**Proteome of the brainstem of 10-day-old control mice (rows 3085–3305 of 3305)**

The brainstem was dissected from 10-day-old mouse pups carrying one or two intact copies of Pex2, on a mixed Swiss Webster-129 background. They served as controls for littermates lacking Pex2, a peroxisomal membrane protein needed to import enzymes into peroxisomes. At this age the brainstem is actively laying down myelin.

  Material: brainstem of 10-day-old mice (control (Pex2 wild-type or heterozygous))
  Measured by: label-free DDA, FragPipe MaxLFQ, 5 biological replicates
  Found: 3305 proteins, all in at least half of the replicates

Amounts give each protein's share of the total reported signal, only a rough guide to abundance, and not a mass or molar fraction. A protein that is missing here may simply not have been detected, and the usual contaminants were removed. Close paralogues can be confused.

3085. Pde2a [Q922S4]	15 ppm
3086. Pik3r1 [P26450]	15 ppm
3087. Washc1 [Q8VDD8]	15 ppm
3088. Faah [O08914]	15 ppm, found in 3 of 5
3089. Usp46 [P62069]	15 ppm, found in 3 of 5
3090. Elp4 [Q9ER73]	15 ppm, found in 4 of 5
3091. Tmcc2 [Q80W04]	15 ppm, found in 4 of 5
3092. Inpp5f [Q8CDA1]	15 ppm, found in 4 of 5
3093. Ubr5 [Q80TP3]	15 ppm, found in 3 of 5
3094. Clic6 [Q8BHB9]	15 ppm, found in 4 of 5
3095. Dgke [Q9R1C6]	15 ppm, found in 3 of 5
3096. Pde12 [Q3TIU4]	15 ppm, found in 3 of 5
3097. Htatsf1 [Q8BGC0]	15 ppm
3098. Mia2 [Q91ZV0]	15 ppm
3099. Glra1 [Q64018]	15 ppm
3100. Hecw2 [Q6I6G8]	15 ppm, found in 4 of 5
3101. Stambp [Q9CQ26]	15 ppm
3102. Ppp1r3e [Q8BRJ4]	15 ppm
3103. Phactr1 [Q2M3X8]	15 ppm, found in 4 of 5
3104. Fam20b [Q8VCS3]	15 ppm, found in 4 of 5
3105. Plekha6 [Q7TQG1]	15 ppm
3106. Trim32 [Q8CH72]	15 ppm, found in 4 of 5
3107. Psmf1 [Q8BHL8]	15 ppm, found in 3 of 5
3108. Stx6 [Q9JKK1]	15 ppm, found in 3 of 5
3109. Bcl2l13 [P59017]	15 ppm, found in 3 of 5
3110. Ddi2 [A2ADY9]	15 ppm
3111. Nup155 [Q99P88]	15 ppm
3112. Tmeff1 [Q6PFE7]	15 ppm
3113. Nde1 [Q9CZA6]	15 ppm, found in 3 of 5
3114. Cdh11 [P55288]	14 ppm
3115. U2surp [Q6NV83]	14 ppm
3116. Paqr4 [Q9JJE4]	14 ppm, found in 4 of 5
3117. Dhx57 [Q6P5D3]	14 ppm, found in 3 of 5
3118. Tsc2 [Q61037]	14 ppm
3119. Snx15 [Q91WE1]	14 ppm, found in 4 of 5
3120. Gcc2 [Q8CHG3]	14 ppm, found in 4 of 5
3121. Iqgap1 [Q9JKF1]	14 ppm
3122. Glipr2 [Q9CYL5]	14 ppm, found in 4 of 5
3123. Nck1 [Q99M51]	14 ppm, found in 4 of 5
3124. Sdc3 [Q64519]	14 ppm, found in 4 of 5
3125. Adam11 [Q9R1V4]	14 ppm, found in 4 of 5
3126. Slmap [Q3URD3]	14 ppm
3127. Zpr1 [Q62384]	14 ppm
3128. Tmem201 [A2A8U2]	14 ppm, found in 4 of 5
3129. Heatr5b [Q8C547]	14 ppm
3130. Dhx36 [Q8VHK9]	14 ppm, found in 4 of 5
3131. Dgkz [Q80UP3]	14 ppm
3132. Magi2 [Q9WVQ1]	14 ppm
3133. Usp11 [Q99K46]	14 ppm, found in 4 of 5
3134. Scg3 [P47867]	14 ppm, found in 4 of 5
3135. Cacna1b [O55017]	14 ppm
3136. Fbxo7 [Q3U7U3]	14 ppm
3137. Rabggtb [P53612]	14 ppm, found in 3 of 5
3138. Tcof1 [O08784]	14 ppm
3139. Tnks1bp1 [P58871]	14 ppm
3140. Magi3 [Q9EQJ9]	14 ppm, found in 4 of 5
3141. Tmem9 [Q9CR23]	14 ppm
3142. Tor1aip1 [Q921T2]	14 ppm
3143. Mical1 [Q8VDP3]	14 ppm, found in 4 of 5
3144. Phldb1 [Q6PDH0]	14 ppm, found in 4 of 5
3145. Oxnad1 [Q8VE38]	14 ppm, found in 3 of 5
3146. Arsa [P50428]	14 ppm, found in 4 of 5
3147. Specc1l [Q2KN98]	13 ppm, found in 4 of 5
3148. Elac2 [Q80Y81]	13 ppm, found in 4 of 5
3149. Sirt5 [Q8K2C6]	13 ppm, found in 3 of 5
3150. Bola1 [Q9D8S9]	13 ppm, found in 4 of 5
3151. Dis3l2 [Q8CI75]	13 ppm
3152. Cpeb4 [Q7TN98]	13 ppm, found in 4 of 5
3153. Trappc6b [Q9D289]	13 ppm, found in 3 of 5
3154. Znf385a [Q8VD12]	13 ppm, found in 4 of 5
3155. Bcar1 [Q61140]	13 ppm
3156. Clip3 [B9EHT4]	13 ppm
3157. Pbxip1 [Q3TVI8]	13 ppm, found in 4 of 5
3158. Naa30 [Q8CES0]	13 ppm
3159. Pnck [Q9QYK9]	13 ppm, found in 4 of 5
3160. Mink1 [Q9JM52]	13 ppm, found in 3 of 5
3161. Dkc1 [Q9ESX5]	13 ppm
3162. Snw1 [Q9CSN1]	13 ppm, found in 4 of 5
3163. Trip12 [G5E870]	13 ppm
3164. Fto [Q8BGW1]	13 ppm
3165. Ctnnbl1 [Q9CWL8]	13 ppm, found in 4 of 5
3166. Washc4 [Q3UMB9]	13 ppm, found in 3 of 5
3167. Ccdc91 [Q9D8L5]	13 ppm, found in 4 of 5
3168. Txlna [Q6PAM1]	13 ppm
3169. Kcnc1 [P15388]	13 ppm
3170. Bcat2 [O35855]	12 ppm, found in 3 of 5
3171. Rit2 [P70425]	12 ppm, found in 3 of 5
3172. Synrg [Q5SV85]	12 ppm, found in 4 of 5
3173. Adi1 [Q99JT9]	12 ppm, found in 3 of 5
3174. Sash1 [P59808]	12 ppm
3175. Cdkn1b [P46414]	12 ppm, found in 4 of 5
3176. Mtmr1 [Q9Z2C4]	12 ppm, found in 3 of 5
3177. Smarca5 [Q91ZW3]	12 ppm
3178. Fkbp5 [Q64378]	12 ppm, found in 4 of 5
3179. Lpcat4 [Q6NVG1]	12 ppm, found in 3 of 5
3180. Plekhb1 [Q9QYE9]	12 ppm, found in 3 of 5
3181. Prrc2b [Q7TPM1]	12 ppm, found in 3 of 5
3182. Armh3 [Q6PD19]	12 ppm
3183. Pum2 [Q80U58]	12 ppm, found in 3 of 5
3184. Arhgap32 [Q811P8]	12 ppm, found in 4 of 5
3185. Fip1l1 [Q9D824]	12 ppm, found in 4 of 5
3186. Tacc2 [Q9JJG0]	12 ppm
3187. Apc [Q61315]	12 ppm
3188. Rnf114 [Q9ET26]	12 ppm, found in 3 of 5
3189. Apoa4 [P06728]	12 ppm, found in 3 of 5
3190. Ecsit [Q9QZH6]	12 ppm, found in 3 of 5
3191. Katnal1 [Q8K0T4]	12 ppm, found in 3 of 5
3192. Stk32c [Q8QZV4]	12 ppm, found in 3 of 5
3193. Otud7b [B2RUR8]	12 ppm
3194. Phospho1 [Q8R2H9]	12 ppm, found in 3 of 5
3195. Micall1 [Q8BGT6]	12 ppm
3196. Atg2b [Q80XK6]	11 ppm, found in 4 of 5
3197. Abl2 [Q4JIM5]	11 ppm
3198. Nup54 [Q8BTS4]	11 ppm, found in 4 of 5
3199. Osbpl9 [A2A8Z1]	11 ppm, found in 3 of 5
3200. Tenm4 [Q3UHK6]	11 ppm
3201. Hoxa5 [P09021]	11 ppm
3202. Mrps14 [Q9CR88]	11 ppm, found in 3 of 5
3203. Ppp2r2c [Q8BG02]	11 ppm, found in 4 of 5
3204. Vps39 [Q8R5L3]	11 ppm, found in 3 of 5
3205. Rdh13 [Q8CEE7]	11 ppm
3206. Rabgap1l [A6H6A9]	11 ppm, found in 4 of 5
3207. Sart1 [Q9Z315]	11 ppm
3208. Xpot [Q9CRT8]	11 ppm, found in 3 of 5
3209. Skic8 [Q9ERF3]	11 ppm, found in 3 of 5
3210. Cfap418 [Q3UJP5]	11 ppm, found in 3 of 5
3211. Cacna1a [P97445]	11 ppm, found in 4 of 5
3212. Trpv2 [Q9WTR1]	11 ppm, found in 4 of 5
3213. Elmod2 [Q8BGF6]	11 ppm, found in 3 of 5
3214. Cog4 [Q8R1U1]	11 ppm, found in 3 of 5
3215. Wrnip1 [Q91XU0]	11 ppm
3216. Vipas39 [Q8BGQ1]	11 ppm, found in 3 of 5
3217. Mfap1a [C0HKD8]	11 ppm
3218. Prmt7 [Q922X9]	11 ppm
3219. Arhgap21 [Q6DFV3]	11 ppm, found in 3 of 5
3220. Washc5 [Q8C2E7]	11 ppm, found in 3 of 5
3221. Ubap2 [Q91VX2]	11 ppm, found in 3 of 5
3222. Ferry3 [Q91YN0]	11 ppm, found in 3 of 5
3223. Daam1 [Q8BPM0]	10 ppm, found in 4 of 5
3224. Mrps7 [Q80X85]	10 ppm, found in 3 of 5
3225. Slc35g2 [D3YVE8]	10 ppm, found in 3 of 5
3226. Ngly1 [Q9JI78]	10 ppm, found in 3 of 5
3227. Scrn2 [Q8VCA8]	10 ppm, found in 3 of 5
3228. Usp19 [Q3UJD6]	10 ppm, found in 3 of 5
3229. Lrrn1 [Q61809]	10 ppm, found in 4 of 5
3230. Tbc1d5 [Q80XQ2]	9.8 ppm, found in 3 of 5
3231. Nid2 [O88322]	9.8 ppm, found in 3 of 5
3232. Eif4e2 [Q8BMB3]	9.7 ppm, found in 3 of 5
3233. Abcb8 [Q9CXJ4]	9.7 ppm, found in 3 of 5
3234. Nlgn4l [B0F2B4]	9.7 ppm, found in 3 of 5
3235. Rbsn [Q80Y56]	9.5 ppm, found in 3 of 5
3236. Ppic [P30412]	9.5 ppm, found in 3 of 5
3237. Wdr91 [Q7TMQ7]	9.5 ppm, found in 4 of 5
3238. Cps1 [Q8C196]	9.5 ppm, found in 3 of 5
3239. Gdpgp1 [Q3TLS3]	9.5 ppm, found in 3 of 5
3240. Mprip [P97434]	9.4 ppm, found in 4 of 5
3241. Clcc1 [Q99LI2]	9.4 ppm
3242. Grin2b [Q01097]	9.4 ppm
3243. Snx9 [Q91VH2]	9.4 ppm, found in 3 of 5
3244. Shank2 [Q80Z38]	9.3 ppm, found in 4 of 5
3245. Arl5a [Q80ZU0]	9.3 ppm, found in 3 of 5
3246. Carmil3 [Q3UFQ8]	9.2 ppm
3247. Tbk1 [Q9WUN2]	9.2 ppm, found in 3 of 5
3248. Flii [Q9JJ28]	9.1 ppm, found in 3 of 5
3249. Paox [Q8C0L6]	9.1 ppm, found in 3 of 5
3250. Trp53i11 [Q4QQM4]	8.8 ppm, found in 3 of 5
3251. Sec16a [E9QAT4]	8.7 ppm, found in 3 of 5
3252. Apoh [Q01339]	8.7 ppm, found in 3 of 5
3253. Scyl1 [Q9EQC5]	8.6 ppm, found in 3 of 5
3254. Mrps18b [Q99N84]	8.6 ppm, found in 3 of 5
3255. Zc3h4 [Q6ZPZ3]	8.5 ppm, found in 4 of 5
3256. Map2k7 [Q8CE90]	8.5 ppm
3257. Col6a1 [Q04857]	8.5 ppm, found in 3 of 5
3258. Smarcd3 [Q6P9Z1]	8.4 ppm, found in 4 of 5
3259. Akap9 [Q70FJ1]	8.3 ppm, found in 4 of 5
3260. Ankrd17 [Q99NH0]	8.2 ppm, found in 3 of 5
3261. Pum1 [Q80U78]	8 ppm, found in 3 of 5
3262. Anxa4 [P97429]	8 ppm, found in 3 of 5
3263. Unc13a [Q4KUS2]	7.9 ppm, found in 4 of 5
3264. Hspa12b [Q9CZJ2]	7.8 ppm, found in 3 of 5
3265. Arih2 [Q9Z1K6]	7.8 ppm, found in 3 of 5
3266. Larp4b [Q6A0A2]	7.7 ppm, found in 3 of 5
3267. Pank4 [Q80YV4]	7.7 ppm, found in 3 of 5
3268. Cbln2 [Q8BGU2]	7.6 ppm, found in 3 of 5
3269. Pi4k2a [Q2TBE6]	7.5 ppm, found in 3 of 5
3270. Hcn1 [O88704]	7.4 ppm, found in 3 of 5
3271. Ubr3 [Q5U430]	7.3 ppm, found in 3 of 5
3272. Os9 [Q8K2C7]	7.1 ppm, found in 3 of 5
3273. Mta3 [Q924K8]	7.1 ppm, found in 3 of 5
3274. Commd1 [Q8K4M5]	6.9 ppm, found in 3 of 5
3275. Btbd8 [D3YUB6]	6.8 ppm, found in 3 of 5
3276. Vps13a [Q5H8C4]	6.7 ppm, found in 3 of 5
3277. Esyt2 [Q3TZZ7]	6.6 ppm, found in 3 of 5
3278. Cds1 [P98191]	6.5 ppm
3279. Csrp2 [P97314]	6.5 ppm, found in 3 of 5
3280. Zdbf2 [Q5SS00]	6.4 ppm, found in 4 of 5
3281. Inf2 [Q0GNC1]	6.2 ppm, found in 4 of 5
3282. Ankh [Q9JHZ2]	6.1 ppm, found in 3 of 5
3283. Tarbp2 [P97473]	6.1 ppm, found in 3 of 5
3284. Rars2 [Q3U186]	5.9 ppm, found in 3 of 5
3285. Senp7 [Q8BUH8]	5.9 ppm
3286. Stk25 [Q9Z2W1]	5.9 ppm, found in 3 of 5
3287. Synm [Q70IV5]	5.7 ppm
3288. Lyar [Q08288]	5.7 ppm, found in 4 of 5
3289. Rundc3b [Q6PDC0]	5.4 ppm, found in 3 of 5
3290. Map4k3 [Q99JP0]	5.1 ppm, found in 4 of 5
3291. Znf638 [Q61464]	5.1 ppm, found in 3 of 5
3292. Dnajc2 [P54103]	5 ppm, found in 3 of 5
3293. Ppp1r12c [Q3UMT1]	4.7 ppm, found in 3 of 5
3294. Ythdc1 [E9Q5K9]	4.6 ppm
3295. Ctif [Q6PEE2]	4.5 ppm, found in 4 of 5
3296. Pank2 [Q7M753]	4.4 ppm, found in 3 of 5
3297. Srr [Q9QZX7]	4.3 ppm, found in 3 of 5
3298. Sgsm2 [Q80U12]	4.1 ppm, found in 3 of 5
3299. Mib1 [Q80SY4]	3.6 ppm, found in 3 of 5
3300. Sipa1l2 [Q80TE4]	3.2 ppm, found in 3 of 5
3301. Rbm15 [Q0VBL3]	2.9 ppm, found in 3 of 5
3302. Pgam2 [O70250]	2.9 ppm
3303. Nop16 [Q9CPT5]	2.8 ppm, found in 3 of 5
3304. Iqsec2 [Q5DU25]	1.9 ppm, found in 3 of 5
3305. Cdk5r2 [O35926]	0.73 ppm, found in 3 of 5